Salmo salar RL3, 60S ribosomal protein L3

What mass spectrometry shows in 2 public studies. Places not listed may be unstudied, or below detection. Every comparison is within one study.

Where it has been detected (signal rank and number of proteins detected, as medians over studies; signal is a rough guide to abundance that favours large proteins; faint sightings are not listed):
• skin mucus; #150 of 860 (1 study)
• pituitary gland; #700 of 9400 (1 study)
• telencephalon; #2400 of 9700 (1 study)
• cerebellum; #3500 of 9300 (1 study)
• optic tectum; #4000 of 9400 (1 study)